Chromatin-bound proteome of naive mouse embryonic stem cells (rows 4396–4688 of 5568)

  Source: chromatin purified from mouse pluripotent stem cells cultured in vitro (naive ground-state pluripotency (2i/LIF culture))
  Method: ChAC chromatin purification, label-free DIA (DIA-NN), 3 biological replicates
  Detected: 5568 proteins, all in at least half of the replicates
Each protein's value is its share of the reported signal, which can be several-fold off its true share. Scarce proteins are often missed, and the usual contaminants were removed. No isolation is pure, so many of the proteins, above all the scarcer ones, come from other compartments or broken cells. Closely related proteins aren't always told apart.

4396. Ctsz, Cathepsin Z	2.3 ppm, known location: lysosome
4397. Ctnnal1, Alpha-catulin	2.3 ppm, known location: cytoplasm and cytoskeleton
4398. Atp5mf, ATP synthase F(0) complex subunit f, mitochondrial	2.3 ppm, found in 2 of 3, known location: mitochondrion
4399. Vps52, Vacuolar protein sorting-associated protein 52 homolog	2.3 ppm, known location: Golgi and endosome membrane
4400. Dbf4, Protein DBF4 homolog A	2.3 ppm, known location: nucleus
4401. Npepps, Puromycin-sensitive aminopeptidase	2.3 ppm, known location: cytoplasm and cytosol
4402. Lrrc8a, Volume-regulated anion channel subunit LRRC8A	2.3 ppm, known location: cell membrane and lysosome
4403. B9d1, B9 domain-containing protein 1	2.3 ppm, known location: cytoplasm and cytoskeleton
4404. Chmp3, Charged multivesicular body protein 3	2.3 ppm, known location: cytoplasm and cytosol
4405. Cndp2, Cytosolic non-specific dipeptidase	2.3 ppm, known location: cytoplasm
4406. Plxna1, Plexin-A1	2.3 ppm, known location: cell membrane
4407. Gorasp1, Golgi reassembly-stacking protein 1	2.3 ppm, known location: Golgi
4408. Trmt5, tRNA (guanine(37)-N(1))-methyltransferase	2.3 ppm, known location: mitochondrion and nucleus
4409. Cog7, Conserved oligomeric Golgi complex subunit 7	2.3 ppm, known location: Golgi
4410. Q3TTL0, Uncharacterized protein C3orf38 homolog	2.3 ppm
4411. Fmr1nb, Fmr1 neighbor protein	2.3 ppm, known location: membrane
4412. Spag7, Sperm-associated antigen 7	2.3 ppm, known location: nucleus
4413. Calcoco1, Calcium-binding and coiled-coil domain-containing protein 1	2.3 ppm, known location: cytoplasm and nucleus
4414. Hprt1, Hypoxanthine-guanine phosphoribosyltransferase	2.3 ppm, known location: cytoplasm
4415. Phaf1, Phagosome assembly factor 1	2.3 ppm, found in 2 of 3, known location: cytoplasm and preautophagosomal structure
4416. B3GNT2, N-acetyllactosaminide beta-1,3-N-acetylglucosaminyltransferase 2	2.3 ppm, known location: Golgi
4417. Magi3, Membrane-associated guanylate kinase, WW and PDZ domain-containing protein 3	2.3 ppm, known location: cell membrane and cell junction
4418. Capn5, Calpain-5	2.3 ppm
4419. Lman2l, VIP36-like protein	2.3 ppm, known location: endoplasmic reticulum and Golgi
4420. Coro7, Coronin-7	2.3 ppm, known location: Golgi and cytoplasmic vesicle
4421. Mad2l1bp, MAD2L1-binding protein	2.3 ppm, known location: nucleus and nucleoplasm
4422. Pex3, Peroxisomal biogenesis factor 3	2.3 ppm, known location: peroxisome
4423. Surf2, Surfeit locus protein 2	2.3 ppm
4424. Kif1c, Kinesin-like protein KIF1C	2.3 ppm, known location: cytoplasm and cytoskeleton
4425. Aar2, Protein AAR2 homolog	2.3 ppm
4426. Frmd8, FERM domain-containing protein 8	2.3 ppm, known location: cytoplasm and cytosol
4427. Scai, Protein SCAI	2.3 ppm, known location: membrane and nucleus
4428. Trmt6, tRNA (adenine(58)-N(1))-methyltransferase non-catalytic subunit TRM6	2.3 ppm, known location: nucleus
4429. Farp1, FERM, ARHGEF and pleckstrin domain-containing protein 1	2.2 ppm, known location: cell membrane and synapse
4430. Zrsr2-ps1, U2 small nuclear ribonucleoprotein auxiliary factor 35 kDa subunit-related protein 2-like	2.2 ppm, known location: nucleus
4431. Unc119b, Protein unc-119 homolog B	2.2 ppm, known location: cell projection and cilium
4432. Znf24, Zinc finger protein 24	2.2 ppm, known location: nucleus
4433. Rcbtb1, RCC1 and BTB domain-containing protein 1	2.2 ppm, known location: nucleus
4434. Zfp101, Zinc finger protein 101	2.2 ppm
4435. Nde1, Nuclear distribution protein nudE homolog 1	2.2 ppm, known location: cytoplasm and cytoskeleton
4436. Mrps28, Small ribosomal subunit protein bS1m	2.2 ppm, known location: mitochondrion
4437. Gpbp1l1, Vasculin-like protein 1	2.2 ppm, known location: nucleus
4438. Spc25, Kinetochore protein Spc25	2.2 ppm, known location: nucleus and chromosome
4439. Znrd2, Protein ZNRD2	2.2 ppm, found in 2 of 3, known location: cytoplasm
4440. Vps8, Vacuolar protein sorting-associated protein 8 homolog	2.2 ppm
4441. B3galt6, Beta-1,3-galactosyltransferase 6	2.2 ppm, known location: Golgi
4442. Elf3, ETS-related transcription factor Elf-3	2.2 ppm, known location: cytoplasm and nucleus
4443. Rnaseh2a, Ribonuclease H2 subunit A	2.2 ppm, known location: nucleus
4444. Samhd1, Deoxynucleoside triphosphate triphosphohydrolase SAMHD1	2.2 ppm, known location: nucleus and chromosome
4445. Ankzf1, tRNA endonuclease ANKZF1	2.2 ppm, known location: cytoplasm
4446. Mtr, Methionine synthase	2.2 ppm, known location: cytoplasm
4447. Sirt7, NAD-dependent protein deacetylase sirtuin-7	2.2 ppm, known location: nucleus and nucleolus
4448. Znf276, Zinc finger protein 276	2.2 ppm, known location: nucleus and chromosome
4449. Adam9, Disintegrin and metalloproteinase domain-containing protein 9	2.2 ppm, known location: cell membrane
4450. Atp6v0a1, V-type proton ATPase 116 kDa subunit a 1	2.2 ppm, known location: cytoplasmic vesicle and clathrin-coated vesicle membrane
4451. Metap2, Methionine aminopeptidase 2	2.2 ppm, known location: cytoplasm
4452. Echdc2, Enoyl-CoA hydratase domain-containing protein 2, mitochondrial	2.2 ppm, known location: mitochondrion
4453. Lsr, Lipolysis-stimulated lipoprotein receptor	2.2 ppm, known location: cell membrane and cell junction
4454. Mbd2, Methyl-CpG-binding domain protein 2	2.2 ppm, known location: nucleus and chromosome
4455. Manbal, Protein MANBAL	2.2 ppm, known location: membrane
4456. Mrps27, Small ribosomal subunit protein mS27	2.2 ppm, known location: cytoplasm and mitochondrion
4457. Os9, Protein OS-9	2.2 ppm, known location: endoplasmic reticulum
4458. Ube2s, Ubiquitin-conjugating enzyme E2 S	2.2 ppm, found in 2 of 3
4459. Palm, Paralemmin-1	2.2 ppm, known location: cell membrane and cell projection
4460. Ublcp1, Ubiquitin-like domain-containing CTD phosphatase 1	2.2 ppm, known location: nucleus
4461. Gps2, G protein pathway suppressor 2	2.2 ppm, known location: nucleus and mitochondrion
4462. Gria4, Glutamate receptor 4	2.2 ppm, known location: cell membrane and postsynaptic cell membrane
4463. Rap1a, Ras-related protein Rap-1A	2.2 ppm, known location: cell membrane and cell junction
4464. Cnep1r1, Nuclear envelope phosphatase-regulatory subunit 1	2.2 ppm, known location: nucleus and cytoplasm
4465. Ddi2, Protein DDI1 homolog 2	2.2 ppm, known location: cytoplasm and cytosol
4466. Fgf4, Fibroblast growth factor 4	2.2 ppm, known location: secreted
4467. Dennd10, DENN domain-containing protein 10	2.2 ppm, known location: late endosome
4468. Zfp189, Zinc finger protein 189	2.2 ppm
4469. Cebpb, CCAAT/enhancer-binding protein beta	2.2 ppm, known location: nucleus and cytoplasm
4470. Ncstn, Nicastrin	2.2 ppm, known location: membrane and cytoplasmic vesicle membrane
4471. Def6, Differentially expressed in FDCP 6	2.2 ppm, known location: cytoplasm and cell membrane
4472. Vcpip1, Deubiquitinating protein VCPIP1	2.2 ppm, known location: nucleus and cytoplasm
4473. Pcmt1, Protein-L-isoaspartate(D-aspartate) O-methyltransferase	2.2 ppm, known location: cytoplasm and cytosol
4474. Med7, Mediator of RNA polymerase II transcription subunit 7	2.2 ppm, known location: nucleus
4475. Med13, Mediator of RNA polymerase II transcription subunit 13	2.2 ppm, known location: nucleus
4476. Neo1, Neogenin	2.2 ppm, known location: cell membrane
4477. Agpat5, 1-acyl-sn-glycerol-3-phosphate acyltransferase epsilon	2.2 ppm, known location: endoplasmic reticulum and nucleus
4478. Zfp961, Zinc finger protein 961	2.2 ppm
4479. 2900026A02Rik, RIKEN cDNA 2900026A02 gene	2.2 ppm
4480. Edrf1, Erythroid differentiation-related factor 1	2.2 ppm, known location: nucleus
4481. Strn, Striatin	2.2 ppm, known location: cytoplasm and membrane
4482. Adprs, ADP-ribosylhydrolase ARH3	2.2 ppm, found in 2 of 3, known location: nucleus and cytoplasm
4483. Cep76, Centrosomal protein of 76 kDa	2.2 ppm, known location: cytoplasm and cytoskeleton
4484. Gpam, Glycerol-3-phosphate acyltransferase 1, mitochondrial	2.2 ppm, known location: mitochondrion
4485. Thoc2l, THO complex subunit 2	2.2 ppm
4486. Mvk, Mevalonate kinase	2.2 ppm, found in 2 of 3, known location: cytoplasm and peroxisome
4487. Gne, Bifunctional UDP-N-acetylglucosamine 2-epimerase/N-acetylmannosamine kinase	2.2 ppm, known location: cytoplasm and cytosol
4488. Pbx1, Pre-B-cell leukemia transcription factor 1	2.2 ppm, known location: nucleus
4489. Aco1, Cytoplasmic aconitate hydratase	2.2 ppm, known location: cytoplasm and cytosol
4490. Faap100, Fanconi anemia core complex-associated protein 100	2.2 ppm, known location: nucleus
4491. Ccdc191, Coiled-coil domain-containing 191	2.2 ppm
4492. Coasy, Bifunctional coenzyme A synthase	2.1 ppm, known location: cytoplasm and mitochondrion
4493. Lias, Lipoyl synthase, mitochondrial	2.1 ppm, known location: mitochondrion
4494. Msantd2, Myb/SANT-like DNA-binding domain-containing protein 2	2.1 ppm
4495. Rbx1, E3 ubiquitin-protein ligase RBX1	2.1 ppm, known location: cytoplasm and nucleus
4496. Sike1, Suppressor of IKBKE 1	2.1 ppm, known location: cytoplasm
4497. Serf1/Serf2, Small EDRK-rich factor 1	2.1 ppm, known location: cytoplasm and cytosol
4498. Arhgef11, Rho guanine nucleotide exchange factor (GEF) 11	2.1 ppm
4499. Serpinh1, Serpin H1	2.1 ppm, known location: endoplasmic reticulum
4500. Rabgap1, Rab GTPase-activating protein 1	2.1 ppm, found in 2 of 3, known location: cytoplasm and cytosol
4501. Pecam1, Platelet endothelial cell adhesion molecule	2.1 ppm, found in 2 of 3, known location: cell membrane and membrane raft
4502. Cobll1, Cordon-bleu protein-like 1	2.1 ppm, found in 2 of 3
4503. Arl3, ADP-ribosylation factor-like protein 3	2.1 ppm, known location: Golgi and cytoplasm
4504. Trps1, Zinc finger transcription factor Trps1	2.1 ppm, known location: nucleus
4505. Hmgcl, Hydroxymethylglutaryl-CoA lyase, mitochondrial	2.1 ppm, known location: mitochondrion and peroxisome
4506. Pipox, Peroxisomal sarcosine oxidase	2.1 ppm, known location: peroxisome
4507. Gnpnat1, Glucosamine 6-phosphate N-acetyltransferase	2.1 ppm, known location: Golgi and endosome membrane
4508. Fhod1, FH1/FH2 domain-containing protein 1	2.1 ppm, known location: cytoplasm and cytosol
4509. Anxa2, Annexin A2	2.1 ppm, known location: secreted and extracellular space
4510. Uxs1, UDP-glucuronic acid decarboxylase 1	2.1 ppm, known location: Golgi
4511. Sms, Spermine synthase	2.1 ppm
4512. Slc1a5, Neutral amino acid transporter B(0)	2.1 ppm, known location: cell membrane and melanosome
4513. Neurl4, Neuralized-like protein 4	2.1 ppm, known location: cytoplasm and cytoskeleton
4514. Pou2f3, POU domain, class 2, transcription factor 3	2.1 ppm, known location: nucleus
4515. DSCC1, Sister chromatid cohesion protein DCC1	2.1 ppm, known location: nucleus
4516. Ankrd27, Ankyrin repeat domain-containing protein 27	2.1 ppm, known location: early endosome and late endosome
4517. Rnf138, E3 ubiquitin-protein ligase RNF138	2.1 ppm, known location: chromosome
4518. Polr2f, DNA-directed RNA polymerases I, II, and III subunit RPABC2	2.1 ppm, known location: nucleus and nucleolus
4519. Smad2, Mothers against decapentaplegic homolog 2	2.1 ppm, known location: cytoplasm and nucleus
4520. Ndufv3, Complex I-9kD	2.1 ppm
4521. Ranbp10, Ran-binding protein 10	2.1 ppm, known location: cytoplasm and nucleus
4522. Atp6v1f, V-type proton ATPase subunit F	2.1 ppm, found in 2 of 3, known location: cytoplasmic vesicle and secretory vesicle
4523. Vamp4, Vesicle-associated membrane protein 4	2.1 ppm, found in 2 of 3, known location: Golgi
4524. Syne1, Nesprin-1	2.1 ppm, known location: nucleus and cytoplasm
4525. Keap1, Kelch-like ECH-associated protein 1	2.1 ppm, known location: cytoplasm and nucleus
4526. Acot7, Cytosolic acyl coenzyme A thioester hydrolase	2.1 ppm, known location: cytoplasm and cytosol
4527. Hmgb3, High mobility group protein B3	2.1 ppm, known location: nucleus and chromosome
4528. Wdr59, GATOR2 complex protein WDR59	2.1 ppm, known location: lysosome
4529. Setd3, Actin-histidine N-methyltransferase	2.1 ppm, known location: cytoplasm and nucleus
4530. Prdx3, Thioredoxin-dependent peroxide reductase, mitochondrial	2.1 ppm, known location: mitochondrion and cytoplasm
4531. Nckap5l, Nck-associated protein 5-like	2.1 ppm, known location: cytoplasm and cytoskeleton
4532. Atxn7l3, Ataxin-7-like protein 3	2.1 ppm, known location: nucleus
4533. Foxr2, Forkhead box protein R2	2.1 ppm, known location: nucleus
4534. Lactb2, Endoribonuclease LACTB2	2.1 ppm, known location: mitochondrion
4535. Gmeb1, Glucocorticoid modulatory element-binding protein 1	2.1 ppm, found in 2 of 3, known location: nucleus and cytoplasm
4536. Snx4, Sorting nexin-4	2.1 ppm, known location: early endosome and early endosome membrane
4537. Stam2, Signal transducing adapter molecule 2	2.1 ppm, known location: cytoplasm and early endosome membrane
4538. Ralgapb, Ral GTPase-activating protein subunit beta	2.1 ppm
4539. Lmo7, LIM domain only 7	2.1 ppm
4540. Ncoa2, Nuclear receptor coactivator 2	2.1 ppm, known location: nucleus
4541. Pnma5, Paraneoplastic antigen-like protein 5	2.1 ppm, known location: nucleus
4542. Btf3l4, Transcription factor BTF3 homolog 4	2.1 ppm
4543. Rragc, Ras-related GTP-binding protein C	2.1 ppm, known location: cytoplasm and nucleus
4544. Mynn, Myoneurin	2.1 ppm, known location: nucleus
4545. Mecr, Enoyl-[acyl-carrier-protein] reductase, mitochondrial	2.1 ppm, known location: mitochondrion
4546. Tcf4, Transcription factor 4	2.1 ppm, known location: nucleus
4547. Gas2l3, GAS2-like protein 3	2.1 ppm, known location: cytoplasm and cytoskeleton
4548. Fgf2, Fibroblast growth factor 2	2.1 ppm, known location: secreted and nucleus
4549. Ankfy1, Rabankyrin-5	2.1 ppm, known location: cytoplasm and endosome membrane
4550. Snapc4, snRNA-activating protein complex subunit 4	2.1 ppm, known location: nucleus
4551. Zfp280b, Zinc finger protein 280B	2.1 ppm
4552. Rad17, Cell cycle checkpoint protein RAD17	2.1 ppm, found in 2 of 3, known location: nucleus and chromosome
4553. Usp47, Ubiquitin carboxyl-terminal hydrolase 47	2.1 ppm, known location: cytoplasm
4554. Polg, DNA polymerase subunit gamma-1	2.1 ppm, known location: mitochondrion
4555. Smg9, Nonsense-mediated mRNA decay factor SMG9	2.1 ppm
4556. Ambra1, Activating molecule in BECN1-regulated autophagy protein 1	2.1 ppm, known location: endoplasmic reticulum and cytoplasm
4557. Fcsk, L-fucose kinase	2 ppm
4558. Dgat1, Diacylglycerol O-acyltransferase 1	2 ppm, known location: endoplasmic reticulum
4559. Pole3, DNA polymerase epsilon subunit 3	2 ppm, known location: nucleus
4560. Mrpl30, Large ribosomal subunit protein uL30m	2 ppm, found in 2 of 3, known location: mitochondrion
4561. Zscan20, Zinc finger and SCAN domain-containing protein 20	2 ppm, known location: nucleus
4562. Gspt2, Eukaryotic peptide chain release factor GTP-binding subunit ERF3B	2 ppm, known location: cytoplasm
4563. Rfx5, DNA-binding protein Rfx5	2 ppm, known location: nucleus
4564. Nfe2l2, Nuclear factor erythroid 2-related factor 2	2 ppm, known location: cytoplasm and cytosol
4565. Nit2, Omega-amidase NIT2	2 ppm, known location: cytoplasm
4566. Scml2, Scm polycomb group protein-like 2	2 ppm
4567. Hook2, Protein Hook homolog 2	2 ppm, known location: cytoplasm and cytoskeleton
4568. Foxn3, Forkhead box protein N3	2 ppm, known location: nucleus
4569. Gadd45gip1, Large ribosomal subunit protein mL64	2 ppm, found in 2 of 3, known location: mitochondrion and nucleus
4570. Map3k4, Mitogen-activated protein kinase kinase kinase 4	2 ppm, known location: cytoplasm and perinuclear region
4571. Pomt2, Protein O-mannosyl-transferase 2	2 ppm, known location: endoplasmic reticulum
4572. Kif3a, Kinesin-like protein KIF3A	2 ppm, known location: cytoplasm and cytoskeleton
4573. Tsc2, Tuberin	2 ppm, known location: lysosome and cytoplasm
4574. Ccz1, Vacuolar fusion protein CCZ1 homolog	2 ppm, known location: lysosome
4575. 0610012G03Rik, RIKEN cDNA 0610012G03 gene	2 ppm
4576. Dohh, Deoxyhypusine hydroxylase	2 ppm
4577. Dnajc3, DnaJ homolog subfamily C member 3	2 ppm, known location: endoplasmic reticulum
4578. Snx1, Sorting nexin-1	2 ppm, known location: endosome membrane and Golgi
4579. Flcn, Folliculin	2 ppm, known location: lysosome and cytoplasm
4580. Kctd5, BTB/POZ domain-containing protein KCTD5	2 ppm, known location: cytoplasm and cytosol
4581. Phc2, Polyhomeotic-like protein 2	2 ppm, known location: nucleus
4582. Ovca2, Esterase OVCA2	2 ppm
4583. Znf131, Zinc finger protein 131	2 ppm, known location: nucleus
4584. Ndufb5, NADH dehydrogenase [ubiquinone] 1 beta subcomplex subunit 5, mitochondrial	2 ppm, found in 2 of 3, known location: mitochondrion
4585. Rock2, Rho-associated protein kinase 2	2 ppm, known location: cytoplasm and cell membrane
4586. Rad54b, DNA repair and recombination protein RAD54B	2 ppm, known location: nucleus
4587. Pmpca, Mitochondrial-processing peptidase subunit alpha	2 ppm, known location: mitochondrion
4588. Abr, Active breakpoint cluster region-related protein	2 ppm, known location: cell projection and dendritic spine
4589. Tmem39a, Transmembrane protein 39A	2 ppm, known location: endoplasmic reticulum
4590. Znf445, Zinc finger protein 445	2 ppm, known location: nucleus
4591. Dera, Deoxyribose-phosphate aldolase	2 ppm, known location: cytoplasm and cytoplasmic granule
4592. Zbtb1, Zinc finger and BTB domain-containing protein 1	2 ppm, known location: nucleus and nucleoplasm
4593. Arf5, ADP-ribosylation factor 5	2 ppm, known location: Golgi and cytoplasm
4594. Foxh1, Forkhead box protein H1	2 ppm, known location: nucleus
4595. Golga3, Golgin subfamily A member 3	2 ppm, known location: cytoplasm and Golgi
4596. Ivns1abp, Influenza virus NS1A-binding protein homolog	2 ppm, known location: cytoplasm and cytoskeleton
4597. Zfhx2, Zinc finger homeobox protein 2	2 ppm, known location: nucleus
4598. Rpusd3, Mitochondrial mRNA pseudouridine synthase Rpusd3	2 ppm, known location: mitochondrion
4599. Pacsin3, Protein kinase C and casein kinase II substrate protein 3	2 ppm, known location: cytoplasm and cell membrane
4600. Mapk8, Mitogen-activated protein kinase 8	2 ppm, known location: cytoplasm and nucleus
4601. Gins1, DNA replication complex GINS protein PSF1	2 ppm, known location: nucleus and chromosome
4602. Mcrip1, Mapk-regulated corepressor-interacting protein 1	2 ppm, found in 2 of 3, known location: nucleus and cytoplasm
4603. Ddx59, Probable ATP-dependent RNA helicase DDX59	1.9 ppm, found in 2 of 3, known location: cytoplasm and nucleus
4604. Sulf2, Extracellular sulfatase Sulf-2	1.9 ppm, known location: endoplasmic reticulum and Golgi
4605. Aldh16a1, Aldehyde dehydrogenase family 16 member A1	1.9 ppm
4606. Arl15, ADP-ribosylation factor-like protein 15	1.9 ppm
4607. Ndufa12, NADH dehydrogenase [ubiquinone] 1 alpha subcomplex subunit 12	1.9 ppm, known location: mitochondrion
4608. Zfp729a, Zinc finger protein 729a	1.9 ppm
4609. Epb41l1, Band 4.1-like protein 1	1.9 ppm, known location: cytoplasm and cytoskeleton
4610. Abraxas2, BRISC complex subunit Abraxas 2	1.9 ppm, known location: cytoplasm and nucleus
4611. Guk1, Guanylate kinase	1.9 ppm, known location: photoreceptor inner segment and cytoplasm
4612. Ptprs, Receptor-type tyrosine-protein phosphatase S	1.9 ppm, known location: cell membrane and cell projection
4613. Q9CRW3, UPF0538 protein C2orf76 homolog	1.9 ppm
4614. Atn1, Atrophin-1	1.9 ppm, known location: cytoplasm and perinuclear region
4615. Atp6v1h, V-type proton ATPase subunit H	1.9 ppm, known location: cytoplasmic vesicle and clathrin-coated vesicle membrane
4616. Lck, Proto-oncogene tyrosine-protein kinase LCK	1.9 ppm, known location: cell membrane and cytoplasm
4617. Tango6, Transport and Golgi organization protein 6 homolog	1.9 ppm, known location: membrane
4618. Znf771, Zinc finger protein 771	1.9 ppm, known location: nucleus
4619. Dip2b, Disco-interacting protein 2 homolog B	1.9 ppm, known location: cell projection and dendrite
4620. Camsap2, Calmodulin-regulated spectrin-associated protein 2	1.9 ppm, found in 2 of 3, known location: cytoplasm and cytoskeleton
4621. Atf7, Cyclic AMP-dependent transcription factor ATF-7	1.9 ppm
4622. Lrba, Lipopolysaccharide-responsive and beige-like anchor protein	1.9 ppm, known location: cell membrane and endoplasmic reticulum
4623. Tjap1, Tight junction-associated protein 1	1.9 ppm, found in 2 of 3, known location: Golgi and cell junction
4624. Fbxw11, F-box/WD repeat-containing protein 11	1.9 ppm, known location: cytoplasm and nucleus
4625. Atp5mj, ATP synthase F(0) complex subunit j, mitochondrial	1.9 ppm, known location: mitochondrion
4626. Cstb, Cystatin-B	1.9 ppm, known location: cytoplasm
4627. Hras, GTPase HRas	1.9 ppm, known location: cell membrane and Golgi
4628. Ttc5, Tetratricopeptide repeat protein 5	1.9 ppm, known location: nucleus and cytoplasm
4629. Ttc17, Tetratricopeptide repeat protein 17	1.9 ppm, known location: cytoplasm and cell membrane
4630. Msl3, MSL complex subunit 3	1.9 ppm, known location: nucleus
4631. Znf574, Zinc finger protein 574	1.9 ppm, known location: nucleus
4632. Cir1, Corepressor interacting with RBPJ 1	1.9 ppm, known location: nucleus and cytoplasm
4633. Tcf12, Transcription factor 12	1.9 ppm, known location: nucleus
4634. Psme4, Proteasome activator complex subunit 4	1.9 ppm, known location: cytoplasm and cytosol
4635. Aifm2, Ferroptosis suppressor protein 1	1.9 ppm, known location: lipid droplet and cell membrane
4636. Q922M7, Ashwin	1.9 ppm, known location: nucleus
4637. Wwc2, Protein WWC2	1.9 ppm, known location: cytoplasm and cytosol
4638. Wdr6, tRNA (34-2'-O)-methyltransferase regulator WDR6	1.9 ppm, known location: cytoplasm
4639. Cyp20a1, Cytochrome P450 20A1	1.9 ppm, known location: membrane
4640. Cdv3, Protein CDV3	1.9 ppm, known location: cytoplasm
4641. Msra, Mitochondrial peptide methionine sulfoxide reductase	1.9 ppm, known location: mitochondrion and cytoplasm
4642. Uqcrq, Cytochrome b-c1 complex subunit 8	1.9 ppm, known location: mitochondrion
4643. Vmp1, Vacuole membrane protein 1	1.9 ppm, known location: endoplasmic reticulum and cell membrane
4644. Trappc11, Trafficking protein particle complex subunit 11	1.9 ppm, known location: Golgi
4645. Trmt1, tRNA (guanine(26)-N(2))-dimethyltransferase	1.9 ppm, known location: mitochondrion and nucleus
4646. Zfp119b, Zinc finger protein 119b	1.9 ppm
4647. Acss1, Acetyl-coenzyme A synthetase 2-like, mitochondrial	1.9 ppm, known location: mitochondrion
4648. Otud6b, Deubiquitinase OTUD6B	1.9 ppm
4649. Ebf1, Transcription factor COE1	1.9 ppm, known location: nucleus
4650. Elavl3, ELAV-like protein 3	1.9 ppm
4651. Usp38, Ubiquitin carboxyl-terminal hydrolase 38	1.8 ppm, known location: cytoplasm and nucleus
4652. Fto, Alpha-ketoglutarate-dependent dioxygenase FTO	1.8 ppm, known location: nucleus and cytoplasm
4653. Clptm1l, Lipid scramblase CLPTM1L	1.8 ppm, known location: endoplasmic reticulum
4654. Tnrc6c, Trinucleotide repeat-containing gene 6C protein	1.8 ppm
4655. Pbx2, Pre-B-cell leukemia transcription factor 2	1.8 ppm, known location: nucleus
4656. Xpnpep1, Xaa-Pro aminopeptidase 1	1.8 ppm, found in 2 of 3, known location: cytoplasm and cytosol
4657. Pip4k2c, Phosphatidylinositol 5-phosphate 4-kinase type-2 gamma	1.8 ppm, known location: endoplasmic reticulum and cytoplasm
4658. Marchf7, E3 ubiquitin-protein ligase MARCHF7	1.8 ppm, known location: cytoplasm
4659. Gtf2ird2, General transcription factor II-I repeat domain-containing protein 2	1.8 ppm, known location: nucleus
4660. Fhl1, Four and a half LIM domains protein 1	1.8 ppm, known location: cytoplasm and nucleus
4661. Saraf, Store-operated calcium entry-associated regulatory factor	1.8 ppm, known location: endoplasmic reticulum
4662. Pecr, Peroxisomal trans-2-enoyl-CoA reductase	1.8 ppm, known location: peroxisome
4663. Timm23, Mitochondrial import inner membrane translocase subunit Tim23	1.8 ppm, known location: mitochondrion
4664. Cdpf1, Cysteine-rich DPF motif domain-containing protein 1	1.8 ppm
4665. Coq5, 2-methoxy-6-polyprenyl-1,4-benzoquinol methylase, mitochondrial	1.8 ppm, known location: mitochondrion
4666. Spag9, C-Jun-amino-terminal kinase-interacting protein 4	1.8 ppm, found in 2 of 3, known location: cytoplasm and perinuclear region
4667. Hspa2, Heat shock-related 70 kDa protein 2	1.8 ppm, known location: cytoplasm and cytoskeleton
4668. Them6, Protein THEM6	1.8 ppm, known location: secreted
4669. Elmo2, Engulfment and cell motility protein 2	1.8 ppm, known location: cytoplasm and cytosol
4670. Zhx1, Zinc fingers and homeoboxes protein 1	1.8 ppm, known location: nucleus
4671. Ankrd28, Serine/threonine-protein phosphatase 6 regulatory ankyrin repeat subunit A	1.8 ppm, known location: nucleus and nucleoplasm
4672. Zmiz2, Zinc finger MIZ domain-containing protein 2	1.8 ppm, known location: nucleus
4673. Get4, Golgi to ER traffic protein 4 homolog	1.8 ppm, known location: cytoplasm and cytosol
4674. Smyd3, Histone-lysine N-methyltransferase SMYD3	1.8 ppm, known location: cytoplasm and nucleus
4675. Ptpn21, Tyrosine-protein phosphatase non-receptor type 21	1.8 ppm, found in 2 of 3, known location: cytoplasm and cytoskeleton
4676. Vipas39, Spermatogenesis-defective protein 39 homolog	1.8 ppm, known location: cytoplasm and cytoplasmic vesicle
4677. Gprc5a, Retinoic acid-induced protein 3	1.8 ppm, known location: cell membrane
4678. Tmem131l, Transmembrane protein 131-like	1.8 ppm, known location: cell membrane and endoplasmic reticulum
4679. Cep57l1, Centrosomal protein CEP57L1	1.8 ppm, known location: cytoplasm and cytoskeleton
4680. Dlc1, Rho GTPase-activating protein 7	1.8 ppm, known location: cytoplasm and cell junction
4681. Stx16, Syntaxin-16	1.8 ppm, known location: Golgi
4682. Plcg2, 1-phosphatidylinositol 4,5-bisphosphate phosphodiesterase gamma-2	1.8 ppm, known location: membrane raft
4683. Ascc2, Activating signal cointegrator 1 complex subunit 2	1.8 ppm, known location: nucleus
4684. Clcn6, H(+)/Cl(-) exchange transporter 6	1.8 ppm, known location: late endosome membrane
4685. Sclt1, Sodium channel and clathrin linker 1	1.8 ppm, known location: cytoplasm and cytoskeleton
4686. Gm14406, Predicted gene 14406	1.8 ppm
4687. Mrpl39, Large ribosomal subunit protein mL39	1.8 ppm, found in 2 of 3, known location: mitochondrion
4688. Trip10, Cdc42-interacting protein 4	1.8 ppm, known location: cytoplasm and cytoskeleton